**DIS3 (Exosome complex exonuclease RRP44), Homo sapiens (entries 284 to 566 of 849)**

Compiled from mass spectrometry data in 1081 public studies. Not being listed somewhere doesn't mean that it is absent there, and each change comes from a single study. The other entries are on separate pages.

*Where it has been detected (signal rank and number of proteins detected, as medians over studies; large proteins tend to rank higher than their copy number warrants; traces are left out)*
BT-474 cells  no. 1600 of 5800 (4 studies, 940 to 2300)
NLF cells  no. 1300 of 3600 (1 study)
PC-3 cells  no. 1600 of 5800 (10 studies, middle half 1300 to 2200)
RERF-LC-KJ cells  no. 1200 of 3300 (1 study)
testis  no. 1600 of 5700 (1 study)
cortical plate  no. 1100 of 2600 (1 study)
peripheral blood leukocytes  no. 1400 of 4100 (1 study)
MRC-5 cells (Homo sapiens with Simian adenovirus Y25 with Severe acute respiratory syndrome coronavirus 2)  no. 1700 of 5900 (1 study)
NCI-H660 cells  no. 2100 of 9500 (1 study)
iPSC-derived retinal pigment epithelium  no. 1900 of 7600 (1 study)
mesangial cells  no. 1800 of 6800 (1 study)
A2780 cells  no. 1700 of 6100 (4 studies, 1500 to 1900)
OECM-1 cells  no. 1800 of 6700 (1 study)
RMG-1 cells  no. 1100 of 2500 (1 study)
dermal microvascular endothelial cells  no. 1800 of 6700 (2 studies, 1300 to 2400)
H292 cells  no. 900 of 1700 (1 study)
differentiated neural progenitor cells  no. 1700 of 5900 (1 study)
MDA-MB-231 cells  no. 1500 of 4700 (33 studies, middle half 1100 to 1900)
RPTEC/TERT1 cells  no. 1400 of 4000 (1 study)
P12-ICHIKAWA cells  no. 1300 of 3300 (1 study)
U2OS cells  no. 1600 of 5200 (18 studies, middle half 1300 to 2000)
AGS cells  no. 1600 of 5300 (3 studies, 1200 to 1600)
SK-BR-3 cells  no. 1700 of 5600 (3 studies, 880 to 3100)
HFF-1 cells  no. 1600 of 5400 (3 studies, 1500 to 2400)
patient-derived tumoroids  no. 1800 of 6600 (1 study)
HUVEC  no. 1800 of 6500 (5 studies, 1200 to 2600)
HCCLM3 cells  no. 1700 of 5800 (1 study)
meibomian gland carcinoma cells  no. 1400 of 3800 (1 study)
HPAF-II cells  no. 1600 of 4900 (1 study)
TT cells  no. 2000 of 8100 (1 study)
SK-MEL-28 cells  no. 2300 of 11000 (1 study)
Caki-1 cells  no. 1300 of 3400 (1 study)
NUGC cells  no. 1100 of 2200 (1 study)
fibroblasts  no. 1700 of 5700 (6 studies, 690 to 2800)
BLM cells  no. 2000 of 7700 (1 study)
CD8+ CAR-T cells  no. 1800 of 6400 (1 study)
activated CD4+ T cells  no. 1300 of 3400 (1 study)
Capan-2 cells  no. 1400 of 3700 (2 studies, 1200 to 1500)
Hep3B2.1-7 cells  no. 1900 of 6600 (1 study)
iPSC-derived podocytes  no. 1300 of 3400 (1 study)
tumor  no. 1800 of 6200 (1 study)
HepG2 cells  no. 1800 of 5800 (21 studies, middle half 1400 to 2200)
SiHa cells (Homo sapiens with Human papillomavirus type 16)  no. 1400 of 3900 (1 study)
MelJuSo cells  no. 1600 of 5000 (2 studies, 1100 to 2200)
N/TERT-1 keratinocytes  no. 1900 of 6900 (1 study)
MKN cells  no. 1100 of 2200 (1 study)
brain microvascular endothelial cells  no. 1600 of 4900 (5 studies, 1200 to 2100)
H9 embryonic stem cells  no. 1600 of 4600 (1 study)
SK-N-SH cells (Homo sapiens with Japanese encephalitis virus)  no. 1300 of 3200 (1 study)
RT-112 cells  no. 1200 of 2600 (2 studies, 590 to 1800)
decidua  no. 1000 of 1900 (1 study)
BE(2)-C cells  no. 1700 of 5400 (2 studies, 1500 to 2000)
pericytes  no. 1900 of 6500 (1 study)
chronic lymphocytic leukemia cells  no. 1400 of 3600 (2 studies, 1100 to 1800)
CCRF-CEM cells  no. 1400 of 3600 (1 study)
143B cells  no. 1600 of 4500 (1 study)
iPSC-derived cortical neurons  no. 1800 of 5500 (2 studies, 1700 to 1800)
SK-N-BE(2) cells (Homo sapiens with Human alphaherpesvirus 3)  no. 1800 of 5600 (1 study)
SK-MEL-239 cells  no. 1600 of 4700 (1 study)
K562 cells  no. 1900 of 6000 (22 studies, middle half 1100 to 2000)
COR-L24 cells  no. 2200 of 8500 (1 study)
AsPC-1 cells  no. 1500 of 4000 (3 studies, 1500 to 2200)
HFF-1 cells (Homo sapiens with Human betaherpesvirus 5)  no. 1700 of 5100 (1 study)
NBL-S cells  no. 1500 of 3900 (1 study)
enteroids  no. 1900 of 6300 (1 study)
NCI-H292 cells  no. 1100 of 2000 (1 study)
myotubes  no. 1700 of 4800 (1 study)
MO3.13 cells  no. 1200 of 2400 (2 studies, 990 to 1400)
skeletal muscle myotubes  no. 1400 of 3300 (1 study)
prostate cancer cells  no. 2200 of 8400 (2 studies, 1700 to 2700)
A431 cells  no. 2200 of 7900 (3 studies, 1500 to 3000)
cardiac organoids  no. 2000 of 6600 (1 study)
iPSC-derived microglia  no. 2000 of 6700 (2 studies, 1400 to 2600)
metastatic pancreatic ductal adenocarcinoma tumor  no. 2000 of 7000 (1 study)
Burkitt lymphoma tumor  no. 1700 of 4900 (1 study)
luminal progenitor cells  no. 1900 of 5800 (1 study)
neurons  no. 1900 of 5800 (1 study)
UPMM2 cells  no. 1300 of 3000 (1 study)
HPAC cells  no. 1600 of 4300 (2 studies, 1600 to 1700)
SK-MEL-2 cells  no. 2000 of 6600 (1 study)
pancreatic tumor  no. 2200 of 8200 (2 studies, 2100 to 2400)
neural progenitor cells  no. 2000 of 6500 (4 studies, 980 to 2300)
ERα-CALUX cells  no. 1700 of 4700 (1 study)
liver metastasis  no. 2100 of 7000 (1 study)
SW1710 cells  no. 1300 of 2500 (1 study)
ovarian tumor  no. 2100 of 7300 (3 studies, 1600 to 3500)
MCF-7 cells  no. 2000 of 6100 (22 studies, middle half 1600 to 2500)
iPSC-derived cardiomyocytes  no. 2000 of 6200 (5 studies, 1200 to 3200)
H226 cells  no. 1400 of 3100 (1 study)
induced regulatory T cells  no. 1500 of 3500 (1 study)
CD4+CCR6+ T cells  no. 1800 of 5000 (1 study)
SKOV3-IP1 cells  no. 2000 of 6300 (1 study)
iPSC-derived macrophages  no. 2100 of 7200 (2 studies, 1800 to 2500)
SK-N-BE(2) cells  no. 2000 of 6600 (2 studies, 2000 to 2100)
ventricular zone  no. 1300 of 2600 (1 study)
HSB-2 cells  no. 1500 of 3300 (1 study)
SK-N-SH cells (Homo sapiens with West Nile virus)  no. 1500 of 3200 (1 study)
HD-MB03 cells  no. 1700 of 4300 (2 studies, 1500 to 1900)
ACHN cells  no. 1500 of 3400 (1 study)
iPSC-derived dopaminergic neurons  no. 2400 of 8800 (1 study)
neuroblastoma cells  no. 1300 of 2700 (2 studies, 1000 to 1600)
EA.hy926 cells  no. 2300 of 7900 (2 studies, 2200 to 2400)
pancreatic duct-like organoids  no. 1900 of 5200 (2 studies, 1400 to 2300)
pancreatic stellate cells  no. 1700 of 4200 (1 study)
IGROV1 cells  no. 1900 of 5200 (1 study)
brain organoids (Homo sapiens with Oropouche virus)  no. 1900 of 5200 (1 study)
SUIT-2 cells  no. 1200 of 2300 (2 studies, 1100 to 1400)
pluripotent stem cells  no. 2000 of 5600 (1 study)
Panc 10.05 cells  no. 1900 of 5500 (1 study)
MUTZ-3 cells  no. 1700 of 4200 (1 study)
regulatory T cells  no. 1400 of 3100 (1 study)
H1299 cells  no. 2200 of 7300 (3 studies, 890 to 2500)
MDA-MB-435 cells  no. 1200 of 2000 (1 study)
astrocytes (Homo sapiens with Human immunodeficiency virus 1 with Severe acute respiratory syndrome coronavirus 2)  no. 1900 of 5600 (1 study)
colorectal cancer organoids  no. 2100 of 6200 (3 studies, 640 to 2100)
cerebral organoids  no. 2200 of 6800 (5 studies, 1800 to 3600)
iPSC-derived cardiomyocyte differentiation culture  no. 1700 of 4400 (1 study)
intrahepatic cholangiocarcinoma cell lines  no. 1400 of 2700 (1 study)
kidney tubules  no. 1800 of 5000 (1 study)
intestinal epithelial cell monolayers  no. 2000 of 5500 (1 study)
MNT-1 cells  no. 2000 of 5800 (2 studies, 990 to 3000)
ECRF24 cells  no. 1500 of 3300 (1 study)
Calu-3 cells (Homo sapiens with Severe acute respiratory syndrome coronavirus 2)  no. 2300 of 7400 (4 studies, 1200 to 3200)
iPSC-derived neurons  no. 2200 of 6800 (6 studies, 1300 to 2700)
leukemic stem/progenitor cells  no. 2400 of 7800 (1 study)
lung  no. 2300 of 7300 (4 studies, 1600 to 3700)
double-positive cells  no. 2000 of 5800 (1 study)
SCC-25 cells  no. 1500 of 3300 (1 study)
colorectal adenoma  no. 1900 of 5200 (2 studies, 1900 to 2000)
melanoma  no. 2300 of 7300 (3 studies, 880 to 2900)
cortical organoids  no. 1900 of 4900 (4 studies, 1100 to 2400)
HPB-ALL cells  no. 1500 of 3200 (1 study)
H460 cells  no. 1900 of 4800 (2 studies, 1700 to 2000)
MRC-5 cells  no. 1900 of 4700 (2 studies, 1800 to 1900)
retinal pigment epithelium  no. 2300 of 7100 (1 study)
astrocytes (Homo sapiens with Severe acute respiratory syndrome coronavirus 2)  no. 2000 of 5600 (1 study)
keratinocytes  no. 1800 of 4200 (5 studies, 1600 to 2200)
CD4+ T cells  no. 2400 of 7700 (3 studies, 1500 to 2600)
451Lu cells  no. 1700 of 4000 (1 study)
RPE1 cells  no. 1500 of 3000 (5 studies, 790 to 1600)
mobilized peripheral blood CD34+ cells  no. 2500 of 8300 (1 study)
CD3+ T cells  no. 1500 of 3100 (1 study)
lung microvascular endothelial cells  no. 1900 of 4600 (1 study)
PEER cells  no. 1600 of 3400 (1 study)
neuroepithelial stem cells  no. 1600 of 3200 (1 study)
UPMM3 cells  no. 1600 of 3200 (1 study)
RPMI-8226 cells  no. 2200 of 6200 (2 studies, 1600 to 2800)
H4 cells  no. 2000 of 5100 (1 study)
colon cancer cells  no. 2200 of 6100 (1 study)
ES-2 cells  no. 1900 of 4800 (1 study)
conventional CD4+ T cells  no. 1500 of 3000 (1 study)
SK-N-SH cells  no. 1600 of 3300 (1 study)
DKFZ-BT40 cells  no. 2100 of 5600 (1 study)
MOLT-16 cells  no. 1600 of 3400 (1 study)
LPS141 cells  no. 2300 of 6600 (1 study)
OV81.2 cells  no. 2400 of 7200 (1 study)
HPDE cells  no. 1400 of 2500 (1 study)
umbilical vein endothelial cells  no. 2100 of 5900 (3 studies, 1600 to 2500)
podocytes  no. 1500 of 2900 (1 study)
CD8+ T cells  no. 1500 of 2800 (2 studies, 1300 to 1700)
ovarian carcinoma  no. 1900 of 4400 (1 study)
Caki-2 cells  no. 1600 of 3300 (1 study)
pericytes (Homo sapiens with Human immunodeficiency virus 1 with Severe acute respiratory syndrome coronavirus 2)  no. 2300 of 6500 (1 study)
HEK293A cells  no. 1900 of 4400 (1 study)
telencephalic organoids  no. 2200 of 5900 (1 study)
dental pulp stem cells  no. 1900 of 4400 (1 study)
HFE cells  no. 1200 of 1700 (1 study)
Hs 766T cells  no. 1400 of 2400 (2 studies, 1300 to 1500)
pericytes (Homo sapiens with Severe acute respiratory syndrome coronavirus 2)  no. 2300 of 6500 (1 study)
CD34+ bone marrow cells  no. 1800 of 4100 (1 study)
dermal fibroblasts  no. 2200 of 5800 (7 studies, 1300 to 3100)
blastocyst  no. 2200 of 5800 (1 study)
nasal epithelium ALI culture  no. 1900 of 4300 (1 study)
SCaBER cells  no. 2100 of 5400 (1 study)
OVCAR-3 cells  no. 2700 of 8700 (2 studies, 2000 to 3500)
BT40 cells  no. 2000 of 4600 (1 study)
KURAMOCHI cells  no. 2100 of 5100 (1 study)
brain endothelial cells  no. 2700 of 8500 (1 study)
RCC4 cells  no. 2400 of 6300 (1 study)
trophectoderm stem cells  no. 1600 of 3000 (1 study)
KARPAS-45 cells  no. 1700 of 3400 (1 study)
pancreatic stroma  no. 2200 of 5300 (1 study)
lung tumor  no. 2300 of 5700 (4 studies, 1900 to 2600)
THP-1 cells (Homo sapiens with Mycobacterium marinum)  no. 1700 of 3100 (1 study)
T47D cells  no. 2100 of 4800 (7 studies, 750 to 2500)
BT-20 cells  no. 2300 of 6000 (2 studies, 1900 to 2800)
nasal epithelium ALI culture (Homo sapiens with Severe acute respiratory syndrome coronavirus 2)  no. 2000 of 4300 (1 study)
blood neutrophils  no. 1900 of 3900 (2 studies, 1800 to 2000)
bone marrow plasma cells  no. 2100 of 4900 (2 studies, 1500 to 2800)
primary hepatocytes  no. 2200 of 5400 (2 studies, 2000 to 2500)
SK-HEP-1 cells  no. 1800 of 3600 (1 study)
JHOC-5 cells  no. 2500 of 6900 (2 studies, 2200 to 2900)
colon  no. 2000 of 4400 (4 studies, 1800 to 3000)
skin tumor  no. 2500 of 6500 (1 study)
limbal epithelial stem cells  no. 2000 of 4100 (1 study)
A549-ACE2 cells (Homo sapiens with Severe acute respiratory syndrome-related coronavirus)  no. 2300 of 5700 (1 study)
HCT-15 cells  no. 2400 of 5900 (2 studies, 1100 to 3600)
granulosa cells  no. 2200 of 5200 (2 studies, 1900 to 2600)
cartilage chondrocytes  no. 1700 of 3100 (1 study)
astrocytes  no. 2000 of 4000 (3 studies, 1100 to 2000)
VM-Cub-1 cells  no. 1500 of 2400 (1 study)
UMRC-2 cells  no. 1500 of 2400 (1 study)
BEAS-2B cells  no. 2200 of 5200 (2 studies, 1800 to 2600)
aortic endothelial cells  no. 2400 of 6100 (2 studies, 2100 to 2800)
pelvis bone marrow  no. 2300 of 5500 (1 study)
epidermis  no. 1500 of 2400 (2 studies, 1500 to 1600)
Panc-1 cells  no. 2500 of 6600 (5 studies, 1600 to 3500)
HEL cells  no. 2300 of 5500 (1 study)
pluripotent stem cell-derived neurons  no. 2000 of 4100 (1 study)
Calu-3 cells  no. 2700 of 7400 (2 studies, 2100 to 3400)
HMC3 cells  no. 2800 of 8100 (2 studies, 2000 to 3600)
DKFZ-BT66 cells  no. 2400 of 5700 (1 study)
bone marrow stromal stem cells  no. 1900 of 3700 (1 study)
C3A cells  no. 1900 of 3400 (1 study)
breast tumor  no. 2200 of 4700 (4 studies, 1500 to 3000)
breast cell lines  no. 1500 of 2300 (1 study)
colorectal tumor  no. 2300 of 5100 (4 studies, 1700 to 2300)
dermal lymphatic endothelial cells  no. 2200 of 4600 (1 study)
H1944 cells  no. 1700 of 2700 (1 study)
pancreatic neuroendocrine neoplasm  no. 2700 of 7000 (1 study)
NCI-H1650 cells  no. 1900 of 3300 (1 study)
tonsil  no. 2300 of 5000 (1 study)
esophagus  no. 2500 of 5800 (3 studies, 2100 to 3100)
glioblastoma cells  no. 2700 of 6800 (4 studies, 1200 to 3700)
patient-derived glioblastoma cells  no. 2100 of 4100 (1 study)
SNU-387 cells  no. 2600 of 6300 (2 studies, 2500 to 2700)
HCC1937 cells  no. 2100 of 4100 (1 study)
differentiated neurons  no. 1900 of 3200 (1 study)
skull bone marrow  no. 2200 of 4300 (1 study)
colon mucosa  no. 2200 of 4600 (2 studies, 1700 to 2800)
IMR-32 cells  no. 1900 of 3200 (1 study)
HBLAK cells  no. 1600 of 2400 (1 study)
NCI-H1975 cells  no. 2500 of 5500 (2 studies, 1700 to 3300)
HGEK-16 gingival keratinocytes (Homo sapiens with Aggregatibacter aphrophilus with Aggregatibacter actinomycetemcomitans)  no. 1900 of 3300 (1 study)
endothelial colony forming cells  no. 3000 of 8300 (1 study)
skin fibroblasts  no. 2200 of 4400 (7 studies, 910 to 5000)
pancreatic cancer cells  no. 2600 of 6300 (3 studies, 1400 to 2800)
Hs 578T cells  no. 2500 of 5600 (2 studies, 2200 to 2800)
midbrain organoids  no. 2700 of 6300 (1 study)
kidney endothelial cells  no. 3100 of 8500 (1 study)
low-density neutrophils  no. 1900 of 3200 (1 study)
pancreatic tumor epithelium  no. 1900 of 3200 (1 study)
kidney tubulointerstitium  no. 2800 of 6800 (1 study)
SK-OV-3 cells  no. 2200 of 4400 (4 studies, 1800 to 2600)
OE19 cells  no. 1900 of 3200 (1 study)
hepatic stellate cells  no. 2700 of 6400 (1 study)
skin  no. 2000 of 3600 (8 studies, middle half 1800 to 2100)
articular chondrocytes  no. 2900 of 7200 (1 study)
MM.1S cells  no. 2600 of 5900 (7 studies, 980 to 3400)
CaOV3 cells  no. 2400 of 5000 (1 study)
lung adenocarcinoma cells  no. 2900 of 7100 (2 studies, 2400 to 3400)
coronary artery endothelial cells  no. 2400 of 4800 (2 studies, 1900 to 2800)
MDA-MB-415 cells  no. 2200 of 4000 (1 study)
kidney cortex  no. 2700 of 6200 (1 study)
ACH-3P cells  no. 1800 of 2600 (1 study)
HGEK-16 gingival keratinocytes (Homo sapiens with Aggregatibacter actinomycetemcomitans)  no. 2000 of 3300 (1 study)
SQ20B cells  no. 2000 of 3200 (1 study)
WPMY-1 cells  no. 1900 of 3100 (1 study)
KMS-34 cells  no. 2400 of 4700 (1 study)
coronary artery smooth muscle cells  no. 2200 of 4000 (1 study)
exocrine pancreas parenchyma  no. 2700 of 5900 (1 study)
blood outgrowth endothelial cells  no. 3200 of 8300 (1 study)
OMM2.5 cells  no. 2000 of 3400 (1 study)
CHLA-266 cells  no. 1800 of 2700 (1 study)
mature monocyte-derived dendritic cells  no. 2200 of 3800 (1 study)
SU-DIPGXIII cells  no. 1800 of 2600 (1 study)
liver endothelial cells  no. 3200 of 8400 (1 study)
lung endothelial cells  no. 3300 of 8500 (1 study)
iPSC-derived astrocytes  no. 2900 of 6900 (3 studies, 1400 to 3000)
cardiac endothelial cells  no. 3200 of 8400 (1 study)
prostate cancer organoids  no. 3000 of 7100 (1 study)
SCC61 cells  no. 2000 of 3300 (1 study)
HMEC-1 cells  no. 2100 of 3300 (1 study)
ALL-SIL cells  no. 2100 of 3300 (1 study)
head and neck squamous cell carcinoma tumor  no. 3400 of 9200 (1 study)
internal thoracic artery endothelial cells  no. 2000 of 3000 (1 study)
KGN cells  no. 2300 of 4100 (3 studies, 1400 to 3200)
cytotrophoblast progenitor cells  no. 1900 of 2900 (1 study)
intestinal organoid monolayers (Homo sapiens with microbial community)  no. 2900 of 6300 (1 study)
NCI-H2030 cells  no. 2700 of 5600 (2 studies, 2300 to 3100)
Ewing sarcoma cells  no. 3100 of 7300 (1 study)
HGEK-16 gingival keratinocytes (Homo sapiens with Aggregatibacter aphrophilus)  no. 2100 of 3300 (1 study)
CuFi-5 cells  no. 2200 of 3700 (1 study)